RING1B (RNF2) immunoprecipitation interactome in cycling human fibroblasts

RING1B (gene RNF2) is the main E3 ubiquitin ligase of Polycomb repressive complex 1 (PRC1), which monoubiquitinates histone H2A lysine 119. It forms distinct canonical and variant PRC1 complexes depending on which PCGF protein it pairs with. Endogenous RING1B was immunoprecipitated from nuclease-treated lysates of proliferating human fibroblasts and compared with a non-specific IgG pull-down.

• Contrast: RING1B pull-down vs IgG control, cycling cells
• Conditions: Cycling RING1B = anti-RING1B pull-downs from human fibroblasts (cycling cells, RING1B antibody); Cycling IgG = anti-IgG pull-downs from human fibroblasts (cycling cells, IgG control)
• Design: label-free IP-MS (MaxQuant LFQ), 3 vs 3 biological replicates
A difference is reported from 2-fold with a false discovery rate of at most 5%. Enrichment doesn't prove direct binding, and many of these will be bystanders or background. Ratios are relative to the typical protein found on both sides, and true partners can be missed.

Of 891 proteins tested, 119 were enriched.

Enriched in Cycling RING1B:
symbol,protein_name,fold,same_direction_in
RNF2,E3 ubiquitin-protein ligase RING2,42000x,3/3
CSNK2A2,Casein kinase II subunit alpha',270x,3/3
CSNK2B,Casein kinase II subunit beta,180x,3/3
USP7,Ubiquitin carboxyl-terminal hydrolase 7,78x,3/3
CSNK2A1/CSNK2A3,Casein kinase II subunit alpha,58x,3/3
MGA,MAX gene-associated protein,44x,3/3
PTCD3,Small ribosomal subunit protein mS39,29x,3/3
MRPS22,Small ribosomal subunit protein mS22,17x,3/3
SQSTM1,Sequestosome-1,16x,3/3
MRPS5,Small ribosomal subunit protein uS5m,15x,3/3
MRPS33,Small ribosomal subunit protein mS33,10x,3/3
MRPS28,Small ribosomal subunit protein bS1m,9.8x,3/3
MRPS23,Small ribosomal subunit protein mS23,9.4x,3/3
SNX9,Sorting nexin-9,9.1x,3/3
MRPS34,Small ribosomal subunit protein mS34,6.5x,3/3
CCAR2,Cell cycle and apoptosis regulator protein 2,6x,3/3
YWHAQ,14-3-3 protein theta,5.6x,3/3
MRPS35,Small ribosomal subunit protein mS35,5.5x,3/3
AKAP8L,A-kinase anchor protein 8-like,5.4x,3/3
TPR,Nucleoprotein TPR,5.4x,3/3
MRPS7,Small ribosomal subunit protein uS7m,4.2x,3/3
CBX3,Chromobox protein homolog 3,4.2x,3/3
HSPD1,"60 kDa heat shock protein, mitochondrial",4.2x,3/3
RBPJ,Recombining binding protein suppressor of hairless,4.1x,3/3
MRPS10,Small ribosomal subunit protein uS10m,3.7x,3/3
HDAC2,Histone deacetylase 2,3.5x,3/3
DAP3,Small ribosomal subunit protein mS29,3.4x,3/3
KANK2,KN motif and ankyrin repeat domain-containing protein 2,3.4x,3/3
TCP1,T-complex protein 1 subunit alpha,2.8x,3/3
CCT3,T-complex protein 1 subunit gamma,2.8x,3/3
BAG2,BAG family molecular chaperone regulator 2,2.7x,3/3
JUN,Transcription factor Jun,2.6x,3/3
UBAP2L,Ubiquitin-associated protein 2-like,2.5x,3/3
RUVBL1,RuvB-like 1,2.4x,3/3
YWHAE,14-3-3 protein epsilon,2.4x,3/3
CHAMP1,Chromosome alignment-maintaining phosphoprotein 1,2.4x,3/3
RUVBL2,RuvB-like 2,2.3x,3/3
CCT6A,T-complex protein 1 subunit zeta,2.3x,3/3
CTBP1,C-terminal-binding protein 1,2.2x,3/3
YWHAZ,14-3-3 protein zeta/delta,2.1x,3/3
PPP2R1A,Serine/threonine-protein phosphatase 2A 65 kDa regulatory subunit A alpha isoform,2x,3/3

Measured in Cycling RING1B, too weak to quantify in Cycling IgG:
gene,description,replicates_detected
PCGF2,Polycomb group RING finger protein 2,3/3
BMI1,Polycomb complex protein BMI-1,3/3
PCGF6,Polycomb group RING finger protein 6,3/3
PHC2,Polyhomeotic-like protein 2,3/3
CBX8,Chromobox protein homolog 8,3/3
YAF2,YY1-associated factor 2,3/3
RYBP,RING1 and YY1-binding protein,3/3
FBRS,Probable fibrosin-1,3/3
CBX6,Chromobox protein homolog 6,3/3
PHC3,Polyhomeotic-like protein 3,3/3
PCGF5,Polycomb group RING finger protein 5,3/3
DCAF7,DDB1- and CUL4-associated factor 7,3/3
PCGF3,Polycomb group RING finger protein 3,3/3
RING1,E3 ubiquitin-protein ligase RING1,3/3
PHC1,Polyhomeotic-like protein 1,3/3
SCML2,Sex comb on midleg-like protein 2,3/3
PCGF1,Polycomb group RING finger protein 1,3/3
CBX4,E3 SUMO-protein ligase CBX4,3/3
BCORL1,BCL-6 corepressor-like protein 1,3/3
ZNF281,Zinc finger protein 281,3/3
CBX7,Chromobox protein homolog 7,3/3
L3MBTL2,Lethal(3)malignant brain tumor-like protein 2,3/3
FBRSL1,Fibrosin-1-like protein,3/3
MRPS9,Small ribosomal subunit protein uS9m,3/3
QSER1,Glutamine and serine-rich protein 1,3/3
KDM2B,Lysine-specific demethylase 2B,3/3
MRPS31,Small ribosomal subunit protein mS31,3/3
SCMH1,Polycomb protein SCMH1,3/3
BCOR,BCL-6 corepressor,3/3
RUNX1,Runt-related transcription factor 1,3/3
EHMT2,Histone-lysine N-methyltransferase EHMT2,3/3
CBX2,Chromobox protein homolog 2,3/3
MRPS2,Small ribosomal subunit protein uS2m,3/3
MRPS15,Small ribosomal subunit protein uS15m,3/3
MRPS14,Small ribosomal subunit protein uS14m,3/3
TCF12,Transcription factor 12,3/3
E2F6,Transcription factor E2F6,3/3
MLLT1,Protein ENL,3/3
MRPS26,Small ribosomal subunit protein mS26,3/3
TFDP1,Transcription factor Dp-1,3/3
ZNF148,Zinc finger protein 148,3/3
PLK1,Serine/threonine-protein kinase PLK1,3/3
KNL1,Outer kinetochore KNL1 complex subunit KNL1,3/3
MRPS6,Small ribosomal subunit protein bS6m,3/3
ARID5B,AT-rich interactive domain-containing protein 5B,3/3
TBX2,T-box transcription factor TBX2,3/3
MAX,Protein max,3/3
MRPS16,Small ribosomal subunit protein bS16m,3/3
MRPS11,Small ribosomal subunit protein uS11m,3/3
NCOR1,Nuclear receptor corepressor 1,3/3
MRPS25,Small ribosomal subunit protein mS25,3/3
NCOR2,Nuclear receptor corepressor 2,3/3
HDAC1,Histone deacetylase 1,3/3
MRPS12,Small ribosomal subunit protein uS12m,3/3
MRPS21,Small ribosomal subunit protein bS21m,3/3
QRICH1,Transcriptional regulator QRICH1,3/3
RAD21,Double-strand-break repair protein rad21 homolog,3/3
CEBPB,CCAAT/enhancer-binding protein beta,3/3
ZEB2,Zinc finger E-box-binding homeobox 2,3/3
ZMYND11,Zinc finger MYND domain-containing protein 11,3/3
CENPB,Major centromere autoantigen B,3/3
KDM1A,Lysine-specific histone demethylase 1A,3/3
FOXF1/FOXF2,Forkhead box protein F1,3/3
RBFOX2,RNA binding protein fox-1 homolog 2,3/3
CBFB,Core-binding factor subunit beta,3/3
MIDEAS,Mitotic deacetylase-associated SANT domain protein,3/3
MECP2,Methyl-CpG-binding protein 2,3/3
WDR26,WD repeat-containing protein 26,3/3
TSHZ3,Teashirt homolog 3,3/3
ZNF644,Zinc finger protein 644,3/3
MRPS24,Small ribosomal subunit protein uS3m,3/3
YWHAB,14-3-3 protein beta/alpha,3/3
TRIM27,Zinc finger protein RFP,3/3
CUX1,Homeobox protein cut-like 1,3/3
ZNF326,DBIRD complex subunit ZNF326,3/3
KPNA1,Importin subunit alpha-5,3/3
EIF4E,Eukaryotic translation initiation factor 4E,3/3
MAP4K4,Mitogen-activated protein kinase kinase kinase kinase 4,3/3

Subunits of canonical PRC1 (BMI1, PCGF2, CBX6, CBX8, PHC2, PHC3) and of variant PRC1 (RYBP, YAF2, PCGF3, PCGF5, PCGF6, MGA, FBRS) are enriched, along with casein kinase 2 subunits and USP7, which associate with variant PRC1.3/1.5. The many mitochondrial small ribosomal subunit proteins are an unexpected group and may be non-specific binders.